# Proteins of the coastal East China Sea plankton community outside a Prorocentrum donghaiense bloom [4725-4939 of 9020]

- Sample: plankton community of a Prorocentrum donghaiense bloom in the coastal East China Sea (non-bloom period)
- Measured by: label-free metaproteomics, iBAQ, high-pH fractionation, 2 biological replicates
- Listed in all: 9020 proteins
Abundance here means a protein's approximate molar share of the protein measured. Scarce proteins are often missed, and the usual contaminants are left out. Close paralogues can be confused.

CL53273.Contig2_All (1-283 1 849 chloroplast peridinin-chlorophyll a-binding protein precursor) from Alexandrium tamarense: 11 ppm; Unigene181645_All (1-250 259 1008 hypothetical protein EMIHUDRAFT_421745) from Emiliania huxleyi: 11 ppm; Unigene129557_All: 11 ppm; CL59397.Contig2_All (1-233 59 757 PREDICTED: coiled-coil domain-containing protein 25-like) from Malus domestica: 11 ppm; CL34208.Contig1_All (1-1000 75 3074 minus strand predicted protein) from Phaeodactylum tricornutum: 11 ppm; Unigene69139_All (1-322 26 991 putative mitochondrial ADP/ATP translocase 2) from Prymnesium parvum: 11 ppm; CL6533.Contig1_All (1-353 226 1284 unnamed protein product) from Chondrus crispus: 11 ppm; Unigene101966_All: 11 ppm; Unigene79002_All (1-348 134 1177 hypothetical protein VOLCADRAFT_57571) from Volvox carteri: 11 ppm.
Unigene652801_All: 11 ppm; Unigene23603_All (1-178 90 623 hypothetical protein AALP_AA2G149100) from Arabis alpina: 11 ppm; Unigene26327_All (1-265 57 851 hypothetical protein EMIHUDRAFT_216964) from Emiliania huxleyi: 11 ppm; CL29116.Contig3_All (1-570 1 1710 1,4-alpha-Glucan branching enzyme) from Cyanidioschyzon merolae: 11 ppm; CL23465.Contig9_All (1-209 483 1109 hypothetical protein SDRG_11521) from Saprolegnia diclina: 11 ppm; Unigene100539_All (1-454 63 1424 PREDICTED: cyclase-associated protein 1-like) from Cucumis melo: 11 ppm; Unigene107151_All (1-538 97 1710 chloroplast fructose-1,6-bisphosphatase) from Euglena gracilis: 11 ppm; Unigene139665_All (1-436 196 1503 hypothetical protein AURANDRAFT_58883) from Aureococcus anophagefferens: 11 ppm; Unigene59815_All (1-122 15 380 unknown) from Picea sitchensis: 11 ppm.
CL48429.Contig1_All (1-370 54 1163 chloroplast soluble peridinin-chlorophyll a-binding protein precursor) from Symbiodinium sp. clade B isolate Pk702: 11 ppm; Unigene251215_All (1-84 3 254 AAA-type ATPase) from Galdieria sulphuraria: 11 ppm, seen in 1 of 2; Unigene162799_All (1-402 53 1258 predicted protein) from Phaeodactylum tricornutum: 11 ppm; Unigene142351_All (1-267 120 920 hypothetical protein PPTG_03560) from Phytophthora parasitica: 11 ppm; CL32209.Contig4_All (1-239 31 747 predicted protein) from Thalassiosira pseudonana: 11 ppm; CL7916.Contig1_All (1-311 126 1058 hypothetical protein SELMODRAFT_425597) from Selaginella moellendorffii: 11 ppm; Unigene25273_All (1-119 82 438 peptidylprolyl isomerase) from Nannochloropsis gaditana: 11 ppm; Unigene182148_All (1-122 5 370 hypothetical protein EMIHUDRAFT_452684) from Emiliania huxleyi: 11 ppm, seen in 1 of 2; Unigene120646_All (1-343 175 1203 predicted protein) from Physcomitrella patens: 11 ppm.
Unigene82223_All (1-291 196 1068 hypothetical protein GUITHDRAFT_102820) from Guillardia theta: 11 ppm; Unigene465442_All (1-147 90 530 PREDICTED: calmodulin-2-like) from Musa acuminata: 11 ppm, seen in 1 of 2; Unigene43860_All (1-500 48 1547 hypothetical protein GUITHDRAFT_85427) from Guillardia theta: 11 ppm; CL1318.Contig3_All (1-279 1337 2173 predicted protein, partial) from Micromonas sp. RCC299: 11 ppm; CL41063.Contig3_All_1: 11 ppm, seen in 1 of 2; Unigene6398_All (1-373 58 1176 shaggy-like kinase) from Heterocapsa triquetra: 11 ppm; Unigene6106_All (1-271 5 817 hypothetical protein EMIHUDRAFT_111791) from Emiliania huxleyi: 11 ppm; Unigene9213_All_1: 11 ppm; Unigene65675_All (1-211 245 877 hypothetical protein EMIHUDRAFT_455292) from Emiliania huxleyi: 11 ppm.
CL20130.Contig3_All: 11 ppm, seen in 1 of 2; Unigene124036_All (1-208 59 682 hypothetical protein PHYSODRAFT_488619) from Phytophthora sojae: 11 ppm; Unigene76193_All (1-131 22 414 DNA-binding protein HU) from Bathycoccus prasinos: 11 ppm; CL56835.Contig1_All (1-189 15 581 hypothetical protein THAOC_31530) from Thalassiosira oceanica: 11 ppm, seen in 1 of 2; Unigene40629_All (1-137 68 478 40S ribosomal protein S15) from Auxenochlorella protothecoides: 11 ppm; Unigene79368_All (1-828 126 2609 hypothetical protein SPRG_06288) from Saprolegnia parasitica: 11 ppm; CL56213.Contig2_All (1-513 44 1582 predicted protein) from Ostreococcus lucimarinus: 11 ppm; CL35392.Contig1_All (1-614 287 2128 glycyl-tRNA synthetase) from Emiliania huxleyi: 11 ppm; Unigene108362_All (1-184 397 948 chloroplast light harvesting protein isoform 6) from Karlodinium veneficum: 11 ppm.
Unigene280748_All (1-269 62 868 unnamed protein product) from Albugo candida: 11 ppm; CL12102.Contig4_All (1-358 160 1233 hypothetical protein GUITHDRAFT_90566) from Guillardia theta: 11 ppm; CL4868.Contig5_All (1-292 258 1133 putative formate/nitrite transporter) from Emiliania huxleyi: 11 ppm; Unigene366545_All (1-115 1 345 phycoerthrin alpha subunit 9) from Guillardia theta: 11 ppm; Unigene193850_All: 11 ppm, seen in 1 of 2; Unigene263611_All (1-184 3 554 predicted protein) from Micromonas sp. RCC299: 11 ppm; CL9955.Contig3_All (1-255 87 851 hypothetical protein SDRG_08497) from Saprolegnia diclina: 11 ppm, seen in 1 of 2; VHA-a3 (1-76 72 299 Vacuolar proton ATPase a3) from Arabidopsis thaliana: 11 ppm, seen in 1 of 2; CL35857.Contig2_All (Ribulose bisphosphate carboxylase) from Euglena gracilis: 11 ppm, seen in 1 of 2.
Unigene524771_All (1-327 1 981 heat shock protein 90) from Amphidinium carterae: 11 ppm; Unigene587211_All: 11 ppm; CL970.Contig3_All: 11 ppm; CL4041.Contig5_All: 11 ppm; Unigene159404_All (1-259 131 907 hypothetical protein EMIHUDRAFT_457819) from Emiliania huxleyi: 11 ppm; Unigene90649_All (1-272 125 940 hypothetical protein, conserved) from Cyanidioschyzon merolae: 11 ppm; CL66642.Contig2_All (1-486 81 1538 hypothetical protein GUITHDRAFT_136260) from Guillardia theta: 11 ppm; CL353.Contig4_All (1-304 47 958 oxygen-evolving enhancer protein 1 precursor) from Thalassiosira pseudonana: 11 ppm; Unigene65232_All (1-142 1 426 light-harvesting protein, partial) from Symbiodinium sp. C3: 11 ppm.
CL31490.Contig1_All (1-382 80 1225 hypothetical protein EMIHUDRAFT_461482) from Emiliania huxleyi: 11 ppm, seen in 1 of 2; CL38773.Contig2_All: 11 ppm; CL17488.Contig1_All (1-494 185 1666 hypothetical protein AURANDRAFT_53279) from Aureococcus anophagefferens: 10 ppm; Unigene166703_All (1-465 84 1478 Fumarate hydratase 1) from Morus notabilis: 10 ppm; Unigene104018_All (1-245 286 1020 1-acyl-sn-glycerol-3-phosphate acyltransferase 1, chloroplastic, partial) from Auxenochlorella protothecoides: 10 ppm; Unigene6410_All (1-295 165 1049 conserved unknown protein) from Ectocarpus siliculosus: 10 ppm; Unigene82140_All (1-235 137 841 unknown) from Picea sitchensis: 10 ppm; Unigene182184_All (1-150 108 557 hypothetical protein THAOC_33421) from Thalassiosira oceanica: 10 ppm; Unigene132118_All (1-435 329 1633 alkaline phosphatase) from Ectocarpus siliculosus: 10 ppm.
CL56710.Contig1_All (1-67 106 306 mitochondrial inner membrane translocase) from Coccomyxa subellipsoidea: 10 ppm, seen in 1 of 2; Unigene412063_All (1-477 83 1513 glycine hydroxymethyltransferase) from Nannochloropsis gaditana: 10 ppm; Unigene162524_All (1-263 168 956 putative oxidoreductase C2F3.05c) from Auxenochlorella protothecoides: 10 ppm; Unigene4469_All (1-146 85 522 predicted protein) from Thalassiosira pseudonana: 10 ppm; Unigene137908_All (1-885 159 2813 aminopeptidase puromycin sensitive) from Nannochloropsis gaditana: 10 ppm; CL11048.Contig2_All (1-400 94 1293 hypothetical protein CHLNCDRAFT_59807) from Chlorella variabilis: 10 ppm; Unigene161645_All: 10 ppm; CL26819.Contig2_All: 10 ppm; CL6125.Contig2_All (1-436 100 1407 hypothetical protein PHYSODRAFT_344952) from Phytophthora sojae: 10 ppm.
CL45528.Contig2_All (1-93 352 630 50S ribosomal protein L23) from Grateloupia taiwanensis: 10 ppm; CL7609.Contig6_All (1-452 230 1585 CAMK/CDPK protein kinase) from Phytophthora parasitica: 10 ppm; Unigene106558_All (1-180 129 668 hypothetical protein GUITHDRAFT_152424) from Guillardia theta: 10 ppm; CL31480.Contig2_All (1-257 97 867 predicted protein) from Thalassiosira pseudonana: 10 ppm; Unigene148651_All (1-191 38 610 hypothetical protein PPTG_01682) from Phytophthora parasitica: 10 ppm; Unigene163990_All (1-182 11 556 hypothetical protein AURANDRAFT_71070) from Aureococcus anophagefferens: 10 ppm, seen in 1 of 2; Unigene50071_All: 10 ppm; Unigene175572_All (1-319 1204 2160 glyceraldehyde-3-phosphate dehydrogenase) from Prorocentrum minimum: 10 ppm; CL12362.Contig1_All (1-339 750 1766 eukaryotic translation initiation factor 3 subunit 2) from Heterocapsa rotundata: 10 ppm.
Unigene61711_All (1-394 105 1286 predicted protein) from Chlamydomonas reinhardtii: 10 ppm; Unigene364353_All (1-201 3 605 hypothetical protein AURANDRAFT_37153) from Aureococcus anophagefferens: 10 ppm; CL24707.Contig6_All (1-191 244 816 hypothetical protein H310_09888) from Aphanomyces invadans: 10 ppm; Unigene102945_All (1-131 112 504 conserved hypothetical protein) from Phytophthora infestans: 10 ppm; Unigene77538_All (1-173 69 587 hypothetical protein THAPSDRAFT_24769) from Thalassiosira pseudonana: 10 ppm; Unigene62649_All (1-321 179 1141 F5/8 type C domain protein) from Ectocarpus siliculosus: 10 ppm; CL32873.Contig2_All (1-321 202 1164 hypothetical protein AURANDRAFT_64256) from Aureococcus anophagefferens: 10 ppm; Unigene425871_All (1-188 59 622 hypothetical protein CHLNCDRAFT_56085) from Chlorella variabilis: 10 ppm; Unigene178428_All (1-291 63 935 hypothetical protein AURANDRAFT_61723) from Aureococcus anophagefferens: 10 ppm.
CL49974.Contig1_All (1-258 106 879 light-harvesting protein, partial) from Symbiodinium sp. C3: 10 ppm; CL40407.Contig1_All (1-227 127 807 photosystem II oxygen-evolving complex 23 kDa protein, chloroplast precursor) from Micromonas pusilla: 10 ppm; CL53508.Contig2_All (1-466 72 1469 conserved unknown protein) from Ectocarpus siliculosus: 10 ppm; Unigene104646_All (1-518 61 1614 hypothetical protein THAOC_34618) from Thalassiosira oceanica: 10 ppm; Unigene527084_All from Micromonas sp. RCC299: 10 ppm, seen in 1 of 2; Unigene452582_All (1-522 39 1604 Aspartyl/glutamyl-tRNA(Asn/Gln) amidotransferase subunit B) from Medicago truncatula: 10 ppm; Unigene422929_All (1-86 1 258 triose-phosphate isomerase) from Thalassiosira pseudonana: 10 ppm; CL16726.Contig1_All (1-384 26 1177 predicted protein) from Phaeodactylum tricornutum: 10 ppm; CL32911.Contig2_All (1-357 20 1090 predicted protein) from Phaeodactylum tricornutum: 10 ppm.
CL1318.Contig2_All (1-275 1424 2248 predicted protein, partial) from Micromonas sp. RCC299: 10 ppm; CL50292.Contig1_All (1-156 203 670 predicted protein) from Micromonas pusilla: 10 ppm; Unigene450807_All (1-261 49 831 predicted protein) from Thalassiosira pseudonana: 10 ppm; Unigene78834_All (1-207 46 666 fucoxanthin chlorophyll a /c binding protein) from Heterosigma akashiwo: 10 ppm; Unigene144683_All (1-185 84 638 hypothetical protein VOLCADRAFT_75159) from Volvox carteri: 10 ppm; Unigene73210_All: 10 ppm; Unigene3819_All (1-308 563 1486 predicted protein) from Thalassiosira pseudonana: 10 ppm; CL68101.Contig1_All (1-174 169 690 hypothetical protein GUITHDRAFT_163765) from Guillardia theta: 10 ppm; CL4502.Contig3_All: 10 ppm.
Unigene60135_All (1-496 105 1592 Ca2 :Cation Antiporter (CaCA) Family) from Phytophthora infestans: 10 ppm, seen in 1 of 2; Unigene421200_All: 10 ppm, seen in 1 of 2; CL31094.Contig10_All: 10 ppm; Unigene84143_All (1-201 120 722 hypothetical protein EMIHUDRAFT_203363) from Emiliania huxleyi: 10 ppm; Unigene98835_All (1-1069 57 3263 myosin XIb) from Physcomitrella patens: 10 ppm; Unigene119507_All (1-275 97 921 predicted protein) from Phaeodactylum tricornutum: 10 ppm; Unigene85076_All (1-140 53 472 hypothetical protein PHYSODRAFT_311252) from Phytophthora sojae: 10 ppm, seen in 1 of 2; Unigene3174_All (1-467 36 1436 hypothetical protein EMIHUDRAFT_116915) from Emiliania huxleyi: 10 ppm; Unigene149695_All: 10 ppm.
Unigene79390_All (1-420 365 1624 chloroplast light harvesting complex protein) from Heterocapsa triquetra: 10 ppm; CL1880.Contig1_All (1-375 340 1464 hypothetical protein EMIHUDRAFT_464758) from Emiliania huxleyi: 10 ppm; Unigene135209_All (1-97 126 416 hypothetical protein PHYSODRAFT_355064) from Phytophthora sojae: 10 ppm; CL42989.Contig2_All (1-114 118 459 PREDICTED: 54S ribosomal protein L51, mitochondrial) from Cucumis melo: 10 ppm; Unigene181242_All (1-346 170 1207 Galactose mutarotase-like superfamily protein isoform 1) from Theobroma cacao: 10 ppm; Unigene463622_All (1-356 869 1936 PREDICTED: cyclase-associated protein 1-like) from Glycine max: 10 ppm; Unigene335935_All: 10 ppm; CL30595.Contig2_All (1-103 108 416 60S ribosomal protein L31) from Aphanomyces astaci: 10 ppm, seen in 1 of 2; CL68942.Contig5_All (1-200 6 605 peridinin-chl a protein) from Heterocapsa pygmaea: 10 ppm.
Unigene3287_All (1-286 163 1020 protein of unknown function DUF399) from Ectocarpus siliculosus: 10 ppm, seen in 1 of 2; Unigene120654_All (1-504 9 1520 Target SNARE coiled-coil domain) from Ostreococcus tauri: 10 ppm, seen in 1 of 2; Unigene459620_All (1-289 61 927 hypothetical protein GUITHDRAFT_44957, partial) from Guillardia theta: 10 ppm; CL22328.Contig2_All (1-137 32 442 predicted protein) from Phaeodactylum tricornutum: 10 ppm, seen in 1 of 2; Unigene492871_All (1-86 3 260 component of cytosolic 80S ribosome and 60S large subunit) from Volvox carteri: 10 ppm; Unigene143625_All (1-159 195 671 Golgi SNAP receptor complex member 2) from Guillardia theta: 10 ppm; CL1282.Contig13_All from Karlodinium veneficum: 10 ppm; Unigene176387_All (1-464 118 1509 hypothetical protein EMIHUDRAFT_441403) from Emiliania huxleyi: 10 ppm; CL36903.Contig1_All (1-425 150 1424 predicted protein) from Physcomitrella patens: 10 ppm.
Unigene162546_All (1-210 301 930 PREDICTED: diacylglycerol O-acyltransferase 2-like) from Oryza brachyantha: 10 ppm; Unigene122889_All (1-193 156 734 hypothetical protein THAOC_03118, partial) from Thalassiosira oceanica: 10 ppm; Unigene146016_All (1-334 711 1712 PREDICTED: heterogeneous nuclear ribonucleoprotein A0-like) from Brachypodium distachyon: 10 ppm; Unigene140372_All (1-240 313 1032 hypothetical protein GUITHDRAFT_81885) from Guillardia theta: 10 ppm; CL67609.Contig2_All (1-427 86 1366 Apm2, medium subunit of the adaptin 2 complex) from Emiliania huxleyi: 10 ppm; Unigene129778_All (1-134 66 467 60S ribosomal protein L13, putative) from Phytophthora infestans: 10 ppm; Unigene140503_All (1-254 95 856 putative enoyl-CoA hydratase/isomerase, partial) from Emiliania huxleyi: 9.9 ppm; Unigene104181_All (1-230 115 804 cell surface protein p43) from Lingulodinium polyedrum: 9.9 ppm; CL65622.Contig1_All (1-65 3 197 oxygen-enhancer 1 protein precursor) from Karenia brevis: 9.9 ppm.
CL29719.Contig4_All (1-288 80 943 hypothetical protein EMIHUDRAFT_73420) from Emiliania huxleyi: 9.9 ppm; CL41476.Contig2_All (1-133 133 531 udp-n-acetylglucosamine 2-epimerase/CMP-N-acetylneuraminic acid synthetase) from Micromonas sp. RCC299: 9.9 ppm, seen in 1 of 2; Unigene421122_All (1-247 173 913 hypothetical protein THAOC_09516) from Thalassiosira oceanica: 9.9 ppm; CL67409.Contig2_All (1-514 94 1635 hypothetical protein THAOC_35754) from Thalassiosira oceanica: 9.9 ppm; Unigene382367_All (1-220 67 726 PREDICTED: nascent polypeptide-associated complex subunit alpha-like protein 3) from Brassica rapa: 9.9 ppm, seen in 1 of 2; Unigene28899_All (60S ribosomal protein L5) from Helianthus annuus: 9.9 ppm; CL14663.Contig3_All (1-271 144 956 hypothetical protein AURANDRAFT_66947) from Aureococcus anophagefferens: 9.9 ppm; Unigene137900_All (1-352 455 1510 unnamed protein product) from Blastocystis hominis: 9.9 ppm; Unigene453987_All (1-141 58 480 hypothetical protein GUITHDRAFT_163787) from Guillardia theta: 9.9 ppm.
Unigene143068_All (1-144 738 1169 unnamed protein product) from Albugo candida: 9.9 ppm, seen in 1 of 2; Unigene136790_All from Symbiodinium sp. C3: 9.9 ppm; Unigene21353_All (1-711 78 2210 hypothetical protein GUITHDRAFT_154544) from Guillardia theta: 9.9 ppm; CL20681.Contig2_All (1-194 140 721 hypothetical protein THAOC_12795) from Thalassiosira oceanica: 9.9 ppm; Unigene98848_All: 9.9 ppm; CL11302.Contig2_All (1-253 201 959 conserved hypothetical protein) from Noctiluca scintillans: 9.8 ppm; Unigene463290_All (1-370 56 1165 vacuolar sorting receptor 1 precursor) from Zea mays: 9.8 ppm; CL11898.Contig2_All (1-422 1 1266 predicted protein) from Thalassiosira pseudonana: 9.8 ppm, seen in 1 of 2; Unigene23586_All (1-107 260 580 calmodulin-like) from Prorocentrum minimum: 9.8 ppm.
CL42139.Contig2_All: 9.8 ppm; Unigene69730_All (1-151 71 523 transcription factor BTF3-like protein) from Phytophthora sojae: 9.8 ppm; CL62858.Contig1_All (1-147 332 772 hypothetical protein EMIHUDRAFT_461024) from Emiliania huxleyi: 9.8 ppm; Unigene646650_All_2: 9.8 ppm; CL33071.Contig1_All (1-262 655 1440 predicted protein) from Physcomitrella patens: 9.8 ppm, seen in 1 of 2; CL64378.Contig5_All (1-213 196 834 predicted protein) from Physcomitrella patens: 9.8 ppm; Unigene425814_All (1-109 2 328 14-3-3a protein) from Amphidinium carterae: 9.8 ppm, seen in 1 of 2; Unigene119772_All (1-231 1673 2365 ubiquinone/menaquinone biosynthesis methyltransferase-like protein) from Chlamydomonas reinhardtii: 9.8 ppm; Unigene185262_All (1-140 48 467 conserved unknown protein) from Ectocarpus siliculosus: 9.8 ppm.
Unigene177047_All (1-302 132 1037 glyceraldehyde-3-phosphate dehydrogenase) from Heterosigma akashiwo: 9.8 ppm; CL48567.Contig2_All (1-378 22 1155 selenocysteine-specific elongation factor) from Emiliania huxleyi: 9.8 ppm; Unigene40801_All (1-538 285 1898 hypothetical protein AURANDRAFT_52010) from Aureococcus anophagefferens: 9.8 ppm; Unigene126761_All (1-258 34 807 similar to RIKEN cDNA 2610033H07) from Ectocarpus siliculosus: 9.8 ppm, seen in 1 of 2; Unigene472089_All (1-142 99 524 cold-shock DNA-binding domain-containing protein) from Thalassiosira pseudonana: 9.8 ppm, seen in 1 of 2; Unigene44645_All (1-152 402 857 hypothetical protein EMIHUDRAFT_101924) from Emiliania huxleyi: 9.8 ppm, seen in 1 of 2; CL66253.Contig1_All (1-358 104 1177 hypothetical protein L917_05879) from Phytophthora parasitica: 9.8 ppm; CL46762.Contig2_All (1-77 1 231 predicted protein) from Thalassiosira pseudonana: 9.8 ppm, seen in 1 of 2; CL3413.Contig8_All: 9.8 ppm.
CL43250.Contig1_All (1-460 32 1411 chloroplast phosphoribulokinase) from Euglena gracilis: 9.8 ppm; CL4203.Contig2_All (1-371 1 1113 light-harvesting polyprotein precursor) from Amphidinium carterae: 9.8 ppm; CL63545.Contig1_All (1-311 3 935 translation elongation factor-like protein) from Rhodomonas salina: 9.8 ppm, seen in 1 of 2; CL20818.Contig5_All (1-208 139 762 hypothetical protein CARUB_v10005728mg) from Capsella rubella: 9.8 ppm; CL1020.Contig3_All: 9.8 ppm; Unigene49451_All (1-627 195 2075 predicted protein) from Physcomitrella patens: 9.7 ppm; CL68534.Contig4_All (1-75 5 229 ribosomal protein S7) from Amphidinium carterae: 9.7 ppm; Unigene107158_All (1-413 60 1298 phosphoglycerate kinase) from Heterocapsa triquetra: 9.7 ppm; Unigene101206_All (1-386 2 1159 CAMK/CDPK protein kinase) from Saprolegnia diclina: 9.7 ppm.
CL31237.Contig2_All (1-231 110 802 predicted protein) from Phaeodactylum tricornutum: 9.7 ppm; Unigene426997_All (1-273 31 849 hypothetical protein H310_05923) from Aphanomyces invadans: 9.7 ppm; CL58730.Contig2_All (1-249 93 839 predicted protein) from Thalassiosira pseudonana: 9.7 ppm; CL32209.Contig5_All (1-240 34 753 predicted protein) from Thalassiosira pseudonana: 9.7 ppm, seen in 1 of 2; CL63543.Contig2_All (1-785 17 2371 hypothetical protein THAPSDRAFT_25629) from Thalassiosira pseudonana: 9.7 ppm; Unigene83311_All (1-403 107 1315 vacuolar sorting receptor family protein) from Populus trichocarpa: 9.7 ppm; CL58070.Contig2_All (1-543 136 1764 lutein deficient 1-like protein) from Phaeodactylum tricornutum: 9.7 ppm; Unigene104096_All (1-232 158 853 predicted protein) from Micromonas sp. RCC299: 9.7 ppm; Unigene55647_All (1-399 48 1244 cbbx protein) from Saccharina japonica: 9.7 ppm.
Unigene501563_All (1-77 51 281 hypothetical protein AURANDRAFT_70600) from Aureococcus anophagefferens: 9.7 ppm; Unigene96304_All (1-117 157 507 predicted protein) from Ostreococcus lucimarinus: 9.7 ppm; CL29911.Contig1_All (1-906 62 2779 aminopeptidase) from Ectocarpus siliculosus: 9.7 ppm; Unigene292179_All (1-239 6 722 hypothetical protein GUITHDRAFT_154573) from Guillardia theta: 9.7 ppm, seen in 1 of 2; CL33568.Contig2_All (1-486 364 1821 L-galactono-1,4-lactone dehydrogenase) from Euglena gracilis: 9.6 ppm; Unigene166767_All: 9.6 ppm; Unigene39344_All: 9.6 ppm, seen in 1 of 2; CL46815.Contig2_All (1-125 56 430 hypothetical protein COCSUDRAFT_67908) from Coccomyxa subellipsoidea: 9.6 ppm, seen in 1 of 2.